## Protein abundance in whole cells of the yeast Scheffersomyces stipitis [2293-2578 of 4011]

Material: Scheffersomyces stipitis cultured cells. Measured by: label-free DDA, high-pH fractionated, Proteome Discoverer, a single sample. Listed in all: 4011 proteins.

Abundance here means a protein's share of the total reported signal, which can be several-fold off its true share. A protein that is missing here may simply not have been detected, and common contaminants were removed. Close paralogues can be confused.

PICST_53989 (USP domain-containing protein): 9.6 ppm; PICST_43117 (Uncharacterized protein): 9.6 ppm; PICST_49608 (FIST domain-containing protein): 9.6 ppm; PICST_39840 (Ste50p): 9.6 ppm; LRO1 (Phospholipid:diacylglycerol acyltransferase): 9.6 ppm; PICST_62299 (RRM domain-containing protein): 9.6 ppm; DNA43 (Required for S-phase initiation or completion (MCM10)): 9.6 ppm; SKI3 (Antiviral protein): 9.6 ppm; PICST_78645 (DNA binding protein): 9.6 ppm; PICST_68496 (Uridine kinase activity): 9.5 ppm; PICST_67190 (Uncharacterized protein): 9.5 ppm; JEM1 (Molecular chaperone (DnaJ superfamily)): 9.5 ppm; UNC89.1 (Muscle M-line assembly protein unc-89 (Uncoordinated protein 89)): 9.5 ppm; PRW1 (DNA damage-binding protein CMR1): 9.5 ppm.
PICST_36036 (Chromatin modification-related protein): 9.5 ppm; PICST_47947 (Zn(2)-C6 fungal-type domain-containing protein): 9.4 ppm; PICST_50195 (Negative transcriptional regulator): 9.4 ppm; PICST_36779 (Ser/thr protein phosphatase): 9.4 ppm; PICST_28414 (Uncharacterized protein): 9.4 ppm; SEN1 (DEAD-box type RNA helicase): 9.4 ppm; LCL2 (Long chronological lifespan protein 2): 9.3 ppm; PICST_82650 (mRNA_triPase domain-containing protein): 9.3 ppm; PICST_65151 (Lactamase_B_4 domain-containing protein): 9.3 ppm; PICST_56214 (Uncharacterized protein): 9.3 ppm; ACF2 (Endo-1,3-beta-glucanase): 9.3 ppm; PICST_78306 (Oxidoreductase): 9.2 ppm; PICST_62444 (BBC1/AIM3 cysteine proteinase-fold domain-containing protein): 9.2 ppm; PICST_61360 (WHIM1 domain-containing protein): 9.2 ppm.
PICST_65459 (Actin assembly factor): 9.2 ppm; YCF1 (Multidrug resistance-associated protein/mitoxantrone resistance protein, ABC superfamily): 9.1 ppm; SKN7 (Protein with similarity to DNA-binding region of heat shock transcription factors): 9.1 ppm; PICST_53805 (Nudix hydrolase domain-containing protein): 9.1 ppm; PICST_74096 (Uncharacterized protein): 9.1 ppm; PICST_48365 (COX assembly mitochondrial protein): 9.1 ppm; YND1 (Yeast Nucleoside Diphosphatase): 9 ppm; PICST_30449 (GTP-binding protein): 9 ppm; PICST_48387 (Pyridoxal phosphate homeostasis protein): 9 ppm; SIP2 (Sip1p-Gal83p family protein): 9 ppm; NAS2 (Probable 26S proteasome regulatory subunit): 9 ppm; PICST_53344 (CCHC-type domain-containing protein): 9 ppm; PICST_56375 (Dsl1_C domain-containing protein): 9 ppm; PICST_42981 (DUF775 domain-containing protein): 9 ppm.
PICST_85013 (Endoplasmic reticulum-Golgi intermediate compartment protein): 9 ppm; P01127ups (Platelet-derived growth factor B chain (Chain 82-190)): 8.9 ppm; BCK4 (Protein-serine/threonine kinase): 8.9 ppm; PICST_30867 (SH3 domain-containing protein): 8.9 ppm; PICST_81171 (zinc_ribbon_16 domain-containing protein): 8.9 ppm; COQ4 (Ubiquinone biosynthesis protein COQ4, mitochondrial): 8.9 ppm; FST5 (Fungal transcriptional regulatory protein): 8.9 ppm; VCX1.1 (Vacuolar calcium ion transporter): 8.9 ppm; PICST_56909 (DUF1687-domain-containing protein): 8.9 ppm; PICST_35082 (AD domain-containing protein): 8.8 ppm; PICST_67887 (WH2 domain-containing protein): 8.8 ppm; PICST_51711 (CULLIN_2 domain-containing protein): 8.8 ppm; PICST_30458 (Mitochondrial peculiar membrane protein 1): 8.8 ppm; SSK2 (MAP kinase kinase kinase): 8.8 ppm.
OSM1 (Fumarate reductase): 8.8 ppm; VPS60 (Protein involved in vacuolar protein sorting): 8.8 ppm; YAF9 (Yeast chromatin modifying complex protein): 8.8 ppm; PICST_66501 (SUN domain-containing protein): 8.8 ppm; PICST_37730 (Uncharacterized protein): 8.8 ppm; PICST_5340 (DUF171-domain-containing protein): 8.8 ppm; PICST_67709 (Uncharacterized protein): 8.7 ppm; PICST_61322 (Uncharacterized protein): 8.7 ppm; DPB2 (DNA-directed DNA polymerase epsilon, subunit B): 8.7 ppm; DCD1 (Deoxycytidylate deaminase): 8.7 ppm; PICST_77995 (RNA-binding protein): 8.7 ppm; LAB2 (Octanoyltransferase): 8.7 ppm; PICST_61936 (Exosome complex protein): 8.6 ppm; PICST_83654 (Mediator of RNA polymerase II transcription subunit 1): 8.6 ppm.
PICST_84899 (AP complex subunit beta): 8.6 ppm; BET4 (Geranylgeranyl transferase type II alpha subunit): 8.6 ppm; PICST_29811 (Sterol C-24 reductase): 8.6 ppm; CRH1 (Cell wall protein in family of putative glycosidases Probable xyloglucan endotransglucosylase/hydrolase): 8.6 ppm; RTT103 (Regulator of Ty1 Transposition): 8.5 ppm; PICST_63927 (ditrans,polycis-polyprenyl diphosphate synthase [(2E,6E)-farnesyldiphosphate specific]): 8.5 ppm; ROM2 (Gdp-GTP Exchange Protein (GEP) for the Rho1p Small GTP-binding Protein): 8.5 ppm; SNT1 (DNA-binding protein SNT1): 8.5 ppm; AKR1 (Protein with similarity to aldo-keto reductases): 8.5 ppm; RIO1 (Serine/threonine-protein kinase RIO1): 8.5 ppm; PHA2 (Prephenate dehydratase (PDT)): 8.5 ppm; YME2 (Mitochondrial escape protein 2): 8.5 ppm; PICST_45980 (Lon protease homolog 2, peroxisomal): 8.5 ppm; PICST_43721 (protein-histidine N-methyltransferase): 8.5 ppm.
PICST_58577 (t-SNARE affecting a late Golgi compartment protein 2): 8.5 ppm; SEC59 (Dolichol kinase): 8.5 ppm; MPE1 (Conserved zinc finger protein required for cell viability): 8.5 ppm; PKR1 (SMK killer toxin resistance protein): 8.5 ppm; SAD2 (Secondary alcohol dehydrogenase (SADH2)): 8.4 ppm; MNN10 (Galactosyltransferase): 8.4 ppm; SKY1 (Serine kinase): 8.4 ppm; PICST_53938 (Alpha-1,3-glucosyltransferase): 8.4 ppm; PICST_42196 (Calcineurin-like phosphoesterase domain-containing protein): 8.3 ppm; PICST_54387 (Putative trehalase N2227-like protein): 8.3 ppm; PICST_87051 (Ubiquitin carboxyl-terminal hydrolase): 8.3 ppm; MCA1 (Metacaspase-1): 8.3 ppm; PICST_90137 (GPI-anchor transamidase): 8.3 ppm; PICST_34653 (Elongator complex protein 4): 8.3 ppm.
GPM1.3 (Putative phosphoglycerate mutase): 8.3 ppm; PICST_50642 (Carboxypeptidase Y inhibitor): 8.3 ppm; FIS1 (Mitochondrial fission 1 protein): 8.2 ppm; CHS2 (Chitin synthase): 8.2 ppm; PICST_44918 (t-SNARE coiled-coil homology domain-containing protein): 8.2 ppm; PICST_79344 (Uncharacterized protein): 8.2 ppm; PICST_54259 (Histone H3 variant): 8.2 ppm; PET127 (Putative part of mitochondrial translation system): 8.2 ppm; OPS4 (Opaque-phase-specific protein OP4): 8.2 ppm; HIS9 (Histidinol-phosphatase): 8.1 ppm; MSK1 (Mitochondrial lysine-tRNA synthetase): 8.1 ppm; PICST_82707 (Zn(2)-C6 fungal-type domain-containing protein): 8.1 ppm; DCW1 (Mannan endo-1,6-alpha-mannosidase): 8.1 ppm; PICST_29646 (SH3 domain-containing protein): 8.1 ppm.
PICST_46484 (CBF domain-containing protein): 8.1 ppm; MIG2 (DNA-binding protein (Carbon catabolite repressor)): 8.1 ppm; PICST_88182 (Response regulator receiver): 8.1 ppm; PAN5 (2-dehydropantoate 2-reductase (Ketopantoate reductase) (KPA reductase) (KPR)): 8 ppm; REG1 (RNA processing protein): 8 ppm; PICST_60535 (NmrA domain-containing protein): 8 ppm; PICST_49538 (Uncharacterized protein): 8 ppm; STE7 (Serine/threonine-protein kinase STE7 homolog): 8 ppm; PICST_37943 (Uncharacterized protein): 8 ppm; EMC38 (Gamma-glutamyltransferase): 8 ppm; PICST_76300 (Protein EFR3): 8 ppm; PICST_62149 (Mitochondrial translation initiation factor 2): 7.9 ppm; TRP1 (Phosphoribosylanthranilate isomerase): 7.9 ppm; MRL37 (Ribosomal protein L54/L37-like protein): 7.9 ppm.
PICST_67267 (Uncharacterized protein): 7.9 ppm; PICST_12788 (THUMP domain-containing protein): 7.9 ppm; AKL1 (Ark-family serine/threonine protein kinase): 7.9 ppm; PICST_34848 (Rgp1-domain-containing protein): 7.9 ppm; PICST_57900 (UBIQUITIN_CONJUGAT_2 domain-containing protein): 7.9 ppm; PICST_34572 (UDENN domain-containing protein): 7.9 ppm; PICST_66966 (Kinetochore protein Sos7 coiled-coil domain-containing protein): 7.9 ppm; PICST_32258 (L-type lectin-like domain-containing protein): 7.8 ppm; PICST_32287 (Peroxisome assembly protein 22): 7.8 ppm; UBA4 (Adenylyltransferase and sulfurtransferase UBA4): 7.8 ppm; CCC2.3 (Copper-transporting P1-type ATPase): 7.8 ppm; PICST_81830 (RNA polymerase II transcription initiation factor TFIIF middle subunit): 7.8 ppm; TNR3 (Thiamine pyrophosphokinase): 7.8 ppm; RPB5 (DNA-directed RNA polymerases II 24 kDa polypeptide (RNA polymerase II subunit 5)): 7.8 ppm.
HPR5 (Protein required for proper timing of committment to meiotic recombination and the transition from Meiosis I to Meiosis II): 7.8 ppm; PICST_63463 (Uncharacterized protein): 7.8 ppm; PICST_68000 (Conserved oligomeric Golgi complex subunit 1): 7.8 ppm; NIT2 (Nitrilase superfamily member): 7.8 ppm; MAD1 (Spindle assembly checkpoint component MAD1 (Mitotic arrest deficient protein 1)): 7.8 ppm; PICST_47132 (Uncharacterized protein): 7.8 ppm; PICST_44319 (Chromatin associated protein KTI12): 7.8 ppm; PICST_83023 (WD40 repeat-like protein): 7.7 ppm; ERC1 (Ethionine resistance protein): 7.7 ppm; PICST_89585 (Protein kinase domain-containing protein): 7.7 ppm; ERG7 (Terpene cyclase/mutase family member): 7.7 ppm; RRT14 (Regulator of rDNA transcription 14): 7.7 ppm; PICST_52200 (BTB_2 domain-containing protein): 7.7 ppm; ATM1 (Mitochondrial ABC transporter): 7.7 ppm.
DIA4 (Seryl-tRNA synthase-like protein): 7.7 ppm; SCY1 (Suppressor of GTPase mutant): 7.7 ppm; PICST_45385 (Repressor of RNA polymerase III transcription MAF1): 7.7 ppm; HOL11 (Histidinol and sodium permease): 7.7 ppm; TRM7 (Putative tRNA (cytidine(32)/guanosine(34)-2'-O)-methyltransferase): 7.7 ppm; PICST_57761 (Pantothenate kinase): 7.6 ppm; PICST_28093 (Rdx family-domain-containing protein): 7.6 ppm; TFC1 (Transcription factor TFIIIC): 7.6 ppm; RTG3 (BHLH/Zip transcription factor): 7.6 ppm; YFL5 (Mitochondrial tricarboxylate/dicarboxylate carrier protein): 7.6 ppm; PAN3 (PAN2-PAN3 deadenylation complex subunit PAN3): 7.6 ppm; PICST_39982 (asparaginase): 7.6 ppm; PICST_47260 (mRNA stability protein): 7.6 ppm; P08263ups (Glutathione S-transferase A1 (Chain 2-222)): 7.6 ppm.
PICST_55476 (Mmc1 C-terminal domain-containing protein): 7.6 ppm; AMD5 (Amidase activity): 7.6 ppm; PICST_89517 (Uncharacterized protein): 7.6 ppm; SDC1 (Set1C component SDC1 (Suppressor of CDC25 protein 1)): 7.6 ppm; PICST_50523 (AP complex subunit sigma): 7.5 ppm; PICST_45555 (Metallophosphoesterase): 7.5 ppm; PICST_47215 (NADH dehydrogenase [ubiquinone] 1 alpha subcomplex subunit): 7.5 ppm; AGP3 (Amino acid permease): 7.5 ppm; PICST_32703 (BZIP protein that binds to CRE motifs, interacts with Mig1p): 7.5 ppm; YCK1 (Casein kinase I): 7.5 ppm; PICST_12362 (PIH1 N-terminal domain-containing protein): 7.5 ppm; IES6 (Ino eighty subunit 6): 7.5 ppm; PICST_32495 (Growth regulation protein): 7.5 ppm; PICST_60893 (Rho-GAP domain-containing protein): 7.5 ppm.
PICST_34547 (Transcription factor): 7.4 ppm; PICST_79024 (Pre-rRNA processing protein): 7.4 ppm; PICST_41148 (Uncharacterized protein): 7.4 ppm; PICST_61112 (Calponin-homology (CH) domain-containing protein): 7.4 ppm; PICST_30154 (PALP domain-containing protein): 7.4 ppm; PICST_53869 (Putative ER to golgi transport): 7.4 ppm; DAK2 (Dihydroxyacetone kinase): 7.4 ppm; PICST_38766 (Pseudouridine-5'-phosphate glycosidase): 7.4 ppm; PICST_29020 (Alcohol acetyltransferase): 7.4 ppm; PICST_21871 (DUF2012 domain-containing protein): 7.4 ppm; RHC18 (Protein involved in recombination repair): 7.4 ppm; PICST_61740 (Precocious dissociation of sister chromatids): 7.4 ppm; OCA2 (Protein kinase): 7.4 ppm; BUD22 (Protein involved in bud site selection): 7.4 ppm.
DNF3 (Phospholipid-transporting ATPase): 7.4 ppm; PICST_40259 (PABS domain-containing protein): 7.3 ppm; CDC14 (Protein tyrosine phosphatase CDC14): 7.3 ppm; MYO12 (Myosin class V heavy chain): 7.3 ppm; SLX9 (Ribosome biogenesis protein SLX9): 7.3 ppm; PICST_41643 (Uncharacterized protein): 7.3 ppm; TRM9 (tRNA methyltransferase, has a role in tRNA modification): 7.3 ppm; PICST_31521 (Uncharacterized protein): 7.3 ppm; APA4 (Serine/threonine protein phosphatase 2A): 7.3 ppm; DSP7 (Dentin sialophosphoprotein): 7.3 ppm; PICST_32365 (PI31_Prot_C domain-containing protein): 7.3 ppm; ADA2 (Transcriptional adapter 2): 7.3 ppm; CIA30 (Possible complex I intermediate associated protein): 7.2 ppm; PICST_83810 (SMP-LTD domain-containing protein): 7.2 ppm.
RAD3 (DNA helicase component of transcription factor b): 7.2 ppm; PICST_29047 (F-box domain-containing protein): 7.2 ppm; PICST_66755 (C2H2-type domain-containing protein): 7.2 ppm; OCH1 (Membrane-bound alpha-1,6-mannosyltransferase Initiation-specific): 7.2 ppm; YPO7 (Fe-S oxidoreductase): 7.2 ppm; PICST_87915 (Protein MSS2, mitochondrial): 7.2 ppm; LYS7 (Copper chaperone involved in lysine biosynthesis and oxidative stress protection): 7.2 ppm; PICST_86597 (Uncharacterized protein): 7.2 ppm; PICST_62189 (Protein kinase domain-containing protein): 7.2 ppm; PICST_85324 (PPIP5K2_N domain-containing protein): 7.1 ppm; PICST_59814 (CUE domain-containing protein): 7.1 ppm; PICST_35930 (GTP-binding protein): 7.1 ppm; ALD5 (Aldehyde dehydrogenase): 7.1 ppm; PICST_63097 (RNA polymerase II subunit A C-terminal domain phosphatase): 7.1 ppm.
MED6 (Mediator of RNA polymerase II transcription subunit 6): 7.1 ppm; PICST_29156 (Uncharacterized protein): 7.1 ppm; CAF17 (Iron-sulfur cluster assembly factor IBA57 homolog, mitochondrial): 7.1 ppm; YOX1 (Homeobox-domain containing protein): 7.1 ppm; PICST_51727 (J domain-containing protein): 7.1 ppm; PICST_72073 (Purine-cytosine permease): 7.1 ppm; MAK10 (Glucose-repressible protein): 7.1 ppm; PICST_51616 (Dolichol-phosphate mannosyltransferase subunit 3): 7.1 ppm; PICST_72079 (SCA7 domain-containing protein): 7 ppm; RMT2 (Arginine N-methyltransferase 2): 7 ppm; TUB4 (Tubulin gamma chain): 7 ppm; DLD3 (Mitochondrial D-lactate ferricytochrome c oxidoreductase): 7 ppm; ISN1 (IMP-specific 5'-nucleotidase 1): 7 ppm; MED4 (Mediator of RNA polymerase II transcription subunit 4): 7 ppm.
CDC8 (Thymidylate kinase): 6.9 ppm; PICST_42239 (Uncharacterized protein): 6.9 ppm; AZF2 (Asparagine-rich zinc finger protein): 6.9 ppm; PICST_30953 (ribonuclease III): 6.9 ppm; PICST_68547 (Mid2 domain-containing protein): 6.9 ppm; PICST_49245 (Endo/exonuclease/phosphatase domain-containing protein): 6.9 ppm; PICST_66908 (Uncharacterized protein): 6.9 ppm; ZIC3 (Zf-C2H2 Zinc finger, C2H2 type): 6.9 ppm; PICST_80114 (Thioredoxin domain-containing protein): 6.9 ppm; UBA2 (Ubiquitin-activating enzyme E1-like): 6.9 ppm; PICST_32879 (Intramembrane protease): 6.9 ppm; ELM3 (PH domain-containing protein): 6.9 ppm; PICST_31651 (Uncharacterized protein): 6.9 ppm; TRS130 (Targeting complex (TRAPP) component involved in ER to Golgi membrane traffic): 6.8 ppm.
PICST_31881 (Uncharacterized protein): 6.8 ppm; PICST_66710 (Uncharacterized protein): 6.8 ppm; ATL2 (Putative RING-H2 finger protein): 6.8 ppm; GIN1 (Transcriptional regulator): 6.8 ppm; PICST_82766 (Fibronectin type-III domain-containing protein): 6.8 ppm; PICST_39806 (Uncharacterized protein): 6.8 ppm; PTM6 (Protein mannosyltransferase): 6.8 ppm; PMC1 (Calcium-transporting ATPase): 6.7 ppm; CIN1 (3'-phosphoadenosine 5'-phosphosulfate sulfotransferase (PAPS reductase)/FAD synthetase and related enzymes): 6.7 ppm; PICST_64178 (Sister chromatid cohesion protein DCC1): 6.7 ppm; RRP36 (rRNA biogenesis protein RRP36): 6.7 ppm; PICST_44052 (Serine/threonine protein kinase): 6.7 ppm; CYT2 (Cytochrome c heme lyase): 6.7 ppm; YAR1 (Ankyrin repeat-containing protein): 6.7 ppm.
CSD1 (Cysteine desulfurase Selenocysteine lyase): 6.7 ppm; NGG1 (Histone acetyltransferase transcription factor): 6.7 ppm; PICST_42357 (Peroxisome assembly protein 12): 6.7 ppm; PICST_61854 (HORMA domain-containing protein): 6.7 ppm; PICST_32433 (Inorganic phosphate transporter): 6.7 ppm; PICST_45809 (Uncharacterized protein): 6.6 ppm; URK1 (Uridine kinase): 6.6 ppm; PICST_68225 (ATP-dependent (S)-NAD(P)H-hydrate dehydratase): 6.6 ppm; LAC9 (Lactose regulatory protein LAC9 and GAL4-like protein): 6.6 ppm; PICST_66478 (Uncharacterized protein): 6.6 ppm; MED11 (Mediator of RNA polymerase II transcription subunit 11): 6.6 ppm; PICST_31242 (SpoU_sub_bind domain-containing protein): 6.6 ppm; VPS27 (Vacuolar protein sorting-associated protein 27): 6.6 ppm; CCC2.2 (Copper-transporting ATPase (Cu(2+)-ATPase)): 6.6 ppm.
SEL1 (Secretion lowering protein): 6.6 ppm; PICST_31306 (Uncharacterized protein): 6.5 ppm; DPL1 (Dihydrosphingosine-1-phosphate lyase): 6.5 ppm; PICST_53208 (Urb2 domain-containing protein): 6.5 ppm; PICST_47873 (B30.2/SPRY domain-containing protein): 6.5 ppm; POL2 (DNA polymerase epsilon catalytic subunit): 6.5 ppm.